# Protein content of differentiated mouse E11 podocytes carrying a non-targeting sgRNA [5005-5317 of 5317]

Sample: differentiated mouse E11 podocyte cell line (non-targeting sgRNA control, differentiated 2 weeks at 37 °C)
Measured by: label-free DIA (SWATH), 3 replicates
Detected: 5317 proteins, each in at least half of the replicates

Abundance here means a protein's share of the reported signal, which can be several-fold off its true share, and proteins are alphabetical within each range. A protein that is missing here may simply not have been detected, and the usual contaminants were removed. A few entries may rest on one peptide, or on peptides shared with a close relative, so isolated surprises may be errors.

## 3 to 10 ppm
Gene,Name
2410002F23Rik,RIKEN cDNA 2410002F23 gene
Acot8,Acyl-coenzyme A thioesterase 8
Adar,Double-stranded RNA-specific adenosine deaminase
Adcy6,Adenylate cyclase type 6
Agl,Glycogen debranching enzyme
Agtrap,Type-1 angiotensin II receptor-associated protein
Akap7,A-kinase anchor protein 7 isoform gamma
Aktip,AKT-interacting protein
Alg3,"Dol-P-Man:Man(5)GlcNAc(2)-PP-Dol alpha-1,3-mannosyltransferase"
Aplf,Aprataxin and PNK-like factor
Arhgap29,Rho GTPase-activating protein 29
Arhgap36,Rho GTPase-activating protein 36
Arhgef1,Rho guanine nucleotide exchange factor 1
Arl4c,ADP-ribosylation factor-like protein 4C
Arrb1,Beta-arrestin-1
Ascc2,Activating signal cointegrator 1 complex subunit 2
Asrgl1,Isoaspartyl peptidase/L-asparaginase
Atf2,Cyclic AMP-dependent transcription factor ATF-2
Atp13a3,Polyamine-transporting ATPase 13A3
Bag1,BAG family molecular chaperone regulator 1
Bet1,BET1 homolog
Borcs5,BLOC-1-related complex subunit 5
Borcs7,BLOC-1-related complex subunit 7
Brd1,Bromodomain-containing protein 1
C2cd2l,Phospholipid transfer protein C2CD2L
Cavin3,Caveolae-associated protein 3
Ccdc137,Coiled-coil domain-containing protein 137
Ccdc50,Coiled-coil domain-containing protein 50
Ccnb1,G2/mitotic-specific cyclin-B1
Ccs,Copper chaperone for superoxide dismutase
Cebpb,CCAAT/enhancer-binding protein beta
Cep55,Centrosomal protein of 55 kDa
Chic2,Cysteine-rich hydrophobic domain-containing protein 2
Chpf,Chondroitin sulfate synthase 2
Clca3b,Chloride channel accessory 3B
Clcn4,H(+)/Cl(-) exchange transporter 4
Clec2h,C-type lectin domain family 2 member H
Clybl,"Citramalyl-CoA lyase, mitochondrial"
Coq8b,"Atypical kinase COQ8B, mitochondrial"
Crlf1,Cytokine receptor-like factor 1
Csnk1g1,Casein kinase I isoform gamma-1
Cwc27,Spliceosome-associated protein CWC27 homolog
Dcp2,m7GpppN-mRNA hydrolase
Dcxr,L-xylulose reductase
Dda1,DET1- and DDB1-associated protein 1
Ddx28,Probable ATP-dependent RNA helicase DDX28
Dgke,Diacylglycerol kinase epsilon
Dhps,Deoxyhypusine synthase
Dhrsx,Polyprenol dehydrogenase
Dhx33,ATP-dependent RNA helicase DHX33
Dhx35,RNA helicase
Dhx40,Probable ATP-dependent RNA helicase DHX40
Dnajc17,DnaJ homolog subfamily C member 17
Dnajc30,"DnaJ homolog subfamily C member 30, mitochondrial"
Dolk,Dolichol kinase
Dpagt1,UDP-N-acetylglucosamine--dolichyl-phosphate N-acetylglucosaminephosphotransferase
Dym,Dymeclin
Eif2d,Eukaryotic translation initiation factor 2D
Eif4g3,Eukaryotic translation initiation factor 4 gamma 3
Eloa,Elongin-A
Fam76b,Protein FAM76B
Fbxl2/Fbxl20,F-box/LRR-repeat protein 2
Fcf1,rRNA-processing protein FCF1 homolog
Fer,Tyrosine-protein kinase Fer
Fig4,Polyphosphoinositide phosphatase
Fmn1,Formin-1
Foxp1,Forkhead box protein P1
Gca,Grancalcin
Gemin2,Gem-associated protein 2
Gfod2,Glucose-fructose oxidoreductase domain-containing protein 2
Ghdc,GH3 domain-containing protein
Gigyf1,GRB10-interacting GYF protein 1
Glis3,Zinc finger protein GLIS3
Glrx2,"Glutaredoxin-2, mitochondrial"
Gpat3,Glycerol-3-phosphate acyltransferase 3
Gtf2h1,General transcription factor IIH subunit 1
Gtf2h4,General transcription factor IIH subunit 4
Helz,Probable helicase with zinc finger domain
Hfe,Hereditary hemochromatosis protein homolog
Hmcn1,Hemicentin-1
Hmgxb4,HMG box domain-containing 4
Hsd3b7,3 beta-hydroxysteroid dehydrogenase type 7
Ifit3,Interferon-induced protein with tetratricopeptide repeats 3
Ift20,Intraflagellar transport protein 20 homolog
Inpp5k,Inositol polyphosphate 5-phosphatase K
Itm2c,Integral membrane protein 2C
Itprid2,Protein ITPRID2
Jmjd1c,Probable JmjC domain-containing histone demethylation protein 2C
Kcnab2,Voltage-gated potassium channel subunit beta-2
Kdm5c,Lysine-specific demethylase 5C
Laptm4a,Lysosomal-associated transmembrane protein 4A
Lipt1,"Lipoyl amidotransferase LIPT1, mitochondrial"
Lrp10,Low-density lipoprotein receptor-related protein 10
Lrrcc1,Leucine-rich repeat and coiled-coil domain-containing protein 1
Lsp1,Lymphocyte-specific protein 1
Lzts2,Leucine zipper putative tumor suppressor 2
Marcksl1,MARCKS-related protein
Mars2,"Methionine--tRNA ligase, mitochondrial"
Med25,Mediator of RNA polymerase II transcription subunit 25
Med28,Mediator of RNA polymerase II transcription subunit 28
Mettl1,tRNA (guanine-N(7)-)-methyltransferase
Mfsd8,Major facilitator superfamily domain-containing protein 8
Mical3,[F-actin]-monooxygenase MICAL3
Micu3,"Calcium uptake protein 3, mitochondrial"
Mrpl57,Large ribosomal subunit protein mL63
Mto1,"5-taurinomethyluridine-[tRNA] synthase subunit MTO1, mitochondrial"
Ncaph2,Condensin-2 complex subunit H2
Ncoa7,Nuclear receptor coactivator 7
Nepro,Nucleolus and neural progenitor protein
Nfkbie,NF-kappa-B inhibitor epsilon
Ninj1,Ninjurin-1
Nkap,NF-kappa-B-activating protein
Nkiras2,NF-kappa-B inhibitor-interacting Ras-like protein 2
Nrde2,Nuclear exosome regulator NRDE2
Orc1,Origin recognition complex subunit 1
Orc4,Origin recognition complex subunit 4
Ostm1,Osteopetrosis-associated transmembrane protein 1
Pan2,PAN2-PAN3 deadenylation complex catalytic subunit Pan2
Paox,Peroxisomal N(1)-acetyl-spermine/spermidine oxidase
Parp4,Protein mono-ADP-ribosyltransferase PARP4
Pars2,"Probable proline--tRNA ligase, mitochondrial"
Pja2,E3 ubiquitin-protein ligase Praja-2
Pkp2,Plakophilin-2
Pla2g4a,Cytosolic phospholipase A2
Plekhg3,Pleckstrin homology domain-containing family G member 3
Polr3a,DNA-directed RNA polymerase subunit
Polr3b,DNA-directed RNA polymerase III subunit RPC2
Ppif,"Peptidyl-prolyl cis-trans isomerase F, mitochondrial"
Prkd2,Serine/threonine-protein kinase D2
Prkdc,DNA-dependent protein kinase catalytic subunit
Prune2,Protein prune homolog 2
Pus10,tRNA pseudouridine synthase Pus10
Q80X32,UPF0461 protein C5orf24 homolog
Q9CWB7,Glutaredoxin-like protein C5orf63 homolog
Rab11fip2,Rab11 family-interacting protein 2
Rab2b,Ras-related protein Rab-2B
Rap2a,Ras-related protein Rap-2a
Rbm45,RNA-binding protein 45
Rell1,RELT-like protein 1
Rgn,Regucalcin
Rnf214,RING finger protein 214
Rspry1,RING finger and SPRY domain-containing protein 1
Samd4a,Protein Smaug homolog 1
Scai,Protein SCAI
Scarf2,Scavenger receptor class F member 2
Scyl3,Protein-associating with the carboxyl-terminal domain of ezrin
Senp1,Sentrin-specific protease 1
Sgpp1,Sphingosine-1-phosphate phosphatase 1
Sipa1l1,Signal-induced proliferation-associated 1-like protein 1
Sirt1,NAD-dependent protein deacetylase sirtuin-1
Slc23a2,Solute carrier family 23 member 2
Slc25a15,Mitochondrial ornithine transporter 1
Slc25a42,Mitochondrial coenzyme A transporter SLC25A42
Slc30a1,Proton-coupled zinc antiporter SLC30A1
Slc31a1,High affinity copper uptake protein 1
Slc35b4,Nucleotide sugar transporter SLC35B4
Slc39a1,Zinc transporter ZIP1
Slc4a7,Sodium bicarbonate cotransporter 3
Smad4,Mothers against decapentaplegic homolog 4
Smim8,Small integral membrane protein 8
Snx33,Sorting nexin-33
Sp3,Transcription factor Sp3
Sppl2b,Signal peptide peptidase-like 2B
Srd5a1,3-oxo-5-alpha-steroid 4-dehydrogenase 1
Stau2,Double-stranded RNA-binding protein Staufen homolog 2
Stk11ip,Serine/threonine-protein kinase 11-interacting protein
Stn1,CST complex subunit STN1
Stxbp4,Syntaxin-binding protein 4
Stxbp5,Syntaxin-binding protein 5
Sufu,Suppressor of fused homolog
Sumf1,Formylglycine-generating enzyme
Tacc1,Transforming acidic coiled-coil-containing protein 1
Taf5,Transcription initiation factor TFIID subunit 5
Tbc1d20,TBC1 domain family member 20
Tctn1,Tectonic-1
Tfdp1,Transcription factor Dp-1
Tgfb2,Transforming growth factor beta-2 proprotein
Timeless,Protein timeless homolog
Tk1,"Thymidine kinase, cytosolic"
Tm2d2,TM2 domain-containing protein 2
Tmem129,E3 ubiquitin-protein ligase TM129
Tmem175,Endosomal/lysosomal proton channel TMEM175
Tmem41b,Transmembrane protein 41B
Tmem62,Transmembrane protein 62
Tmem86a,Lysoplasmalogenase TMEM86A
Tnfaip8,Tumor necrosis factor alpha-induced protein 8
Tnfrsf10b,Tumor necrosis factor receptor superfamily member 10B
Tomm7,Mitochondrial import receptor subunit TOM7 homolog
Trim26,Tripartite motif-containing protein 26
Ttc28,Tetratricopeptide repeat protein 28
Ttc33,Tetratricopeptide repeat protein 33
Ttyh2,Protein tweety homolog 2
Tut7,Terminal uridylyltransferase 7
Tysnd1,Peroxisomal leader peptide-processing protease
Uaca,Uveal autoantigen with coiled-coil domains and ankyrin repeats
Veph1,Ventricular zone-expressed PH domain-containing protein 1
Vps37b,Vacuolar protein sorting-associated protein 37B
Vrk3,Serine/threonine-protein kinase VRK3
Vti1a,Vesicle transport through interaction with t-SNAREs homolog 1A
Wdr81,WD repeat-containing protein 81
Yju2,Splicing factor YJU2
Ythdc2,3'-5' RNA helicase YTHDC2
Zdhhc5,Palmitoyltransferase ZDHHC5
Zfp512b,Zinc finger protein 512B
Zfyve27,Protrudin
Zgpat,Zinc finger CCCH-type with G patch domain-containing protein
Zhx3,Zinc fingers and homeoboxes protein 3
Zic1,Zinc finger protein ZIC 1
Zmat3,Zinc finger matrin-type protein 3
Znf219,Zinc finger protein 219
Znf346,Zinc finger protein 346
Znf592,Zinc finger protein 592
Znf740,Zinc finger protein 740
Znf800,Zinc finger protein 800
Zzef1,Zinc finger ZZ-type and EF-hand domain-containing protein 1

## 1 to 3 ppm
Gene,Name
Agpat2,1-acyl-sn-glycerol-3-phosphate acyltransferase beta
Ankrd11,Ankyrin repeat domain-containing protein 11
Arfrp1,ADP-ribosylation factor-related protein 1
Arid5b,AT-rich interactive domain-containing protein 5B
Armcx2,Armadillo repeat-containing X-linked protein 2
Atg4a,Cysteine protease ATG4A
Bola3,BolA-like protein 3
Calhm2,Calcium homeostasis modulator protein 2
Capn5,Calpain-5
Ccnt2,Cyclin-T2
Cdk2ap1,Cyclin-dependent kinase 2-associated protein 1
Chst12,Carbohydrate sulfotransferase 12
Copz2,Coatomer subunit zeta-2
Cpeb4,Cytoplasmic polyadenylation element-binding protein 4
Cpvl,Probable serine carboxypeptidase CPVL
Csgalnact2,Chondroitin sulfate N-acetylgalactosaminyltransferase 2
Cyp26b1,Cytochrome P450 26B1
Cyp4f17,"Cytochrome P450, family 4, subfamily f, polypeptide 17"
Cys1,Cystin-1
Daglb,Diacylglycerol lipase-beta
Dcp1a,mRNA-decapping enzyme 1A
Dmwd,Dystrophia myotonica WD repeat-containing protein
Dock6,Dedicator of cytokinesis protein 6
Dvl3,Segment polarity protein dishevelled homolog DVL-3
Ercc4,DNA repair endonuclease XPF
Ercc5,DNA excision repair protein ERCC-5
Esrrb,Steroid hormone receptor ERR2
Exd2,Exonuclease 3'-5' domain-containing protein 2
Fem1b,Protein fem-1 homolog B
Fmc1,Protein FMC1 homolog
Gdpd5,Glycerophosphodiester phosphodiesterase domain-containing protein 5
Ggta1,"N-acetyllactosaminide alpha-1,3-galactosyltransferase"
Gxylt2,Glucoside xylosyltransferase 2
H2-T23,"H-2 class I histocompatibility antigen, D-37 alpha chain"
Heatr6,HEAT repeat-containing protein 6
Ikbkb,Inhibitor of nuclear factor kappa-B kinase subunit beta
Kcmf1,E3 ubiquitin-protein ligase KCMF1
Kmt2d,Histone-lysine N-methyltransferase 2D
Lats1,Serine/threonine-protein kinase LATS1
Litaf,Lipopolysaccharide-induced tumor necrosis factor-alpha factor homolog
Lyrm7,Complex III assembly factor LYRM7
Maff,Transcription factor MafF
Magi1,"Membrane-associated guanylate kinase, WW and PDZ domain-containing protein 1"
Malsu1,Mitochondrial assembly of ribosomal large subunit protein 1
Med13,Mediator of RNA polymerase II transcription subunit 13
Mideas,Mitotic deacetylase-associated SANT domain protein
Mios,GATOR2 complex protein MIOS
Mphosph8,M-phase phosphoprotein 8
mt-Co3,Cytochrome c oxidase subunit 3
Mtmr14,"Phosphatidylinositol-3,5-bisphosphate 3-phosphatase MTMR14"
Naa30,N-alpha-acetyltransferase 30
Ndufv3,"NADH dehydrogenase [ubiquinone] flavoprotein 3, mitochondrial"
Noa1,Nitric oxide-associated protein 1
Nr2c2,Nuclear receptor subfamily 2 group C member 2
Nudt7,Peroxisomal coenzyme A diphosphatase NUDT7
Nus1,Dehydrodolichyl diphosphate synthase complex subunit Nus1
Pard3b,Partitioning defective 3 homolog B
Pcf11,Pre-mRNA cleavage complex 2 protein Pcf11
Podxl2,Podocalyxin-like protein 2
Pyurf,"Protein preY, mitochondrial"
Rab43,Ras-related protein Rab-43
Rnd3,Rho-related GTP-binding protein RhoE
Rnf126,E3 ubiquitin-protein ligase RNF126
Rxrb,Retinoic acid receptor RXR-beta
Scrn3,Secernin-3
Shprh,E3 ubiquitin-protein ligase SHPRH
Shq1,Protein SHQ1 homolog
Slc26a11,Sodium-independent sulfate anion transporter
Slc35a2,UDP-galactose translocator
Slc36a1,Proton-coupled amino acid transporter 1
Slc41a2,Solute carrier family 41 member 2
Spns2,Sphingosine-1-phosphate transporter SPNS2
St3gal4,"CMP-N-acetylneuraminate-beta-galactosamide-alpha-2,3-sialyltransferase 4"
Stx3,Syntaxin-3
Tle5,TLE family member 5
Tmem87a,Transmembrane protein 87A
Tpcn1,Two pore calcium channel protein 1
Trmu,Mitochondrial tRNA-specific 2-thiouridylase 1
Tsen54,tRNA-splicing endonuclease subunit Sen54
Tspan31,Tetraspanin-31
Txndc16,Thioredoxin domain-containing protein 16
Vezt,Vezatin
Wbp4,WW domain-binding protein 4
Zbtb33,Transcriptional regulator Kaiso
Znf524,Zinc finger protein 524
Znf618,Zinc finger protein 618
Znf771,Zinc finger protein 771
Zzz3,ZZ-type zinc finger-containing protein 3

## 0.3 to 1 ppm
Gene,Description
Armc5,Armadillo repeat-containing protein 5
Bbs1,BBSome complex member BBS1
Mad2l1bp,MAD2L1-binding protein
Mon1b,Vacuolar fusion protein MON1 homolog B
Paat,ATPase PAAT
Pik3r2,Phosphatidylinositol 3-kinase regulatory subunit beta
Riox1,Ribosomal oxygenase 1
Snrnp35,U11/U12 small nuclear ribonucleoprotein 35 kDa protein
Tent4b/Tent4a,Terminal nucleotidyltransferase 4B
Usp20,Ubiquitin carboxyl-terminal hydrolase 20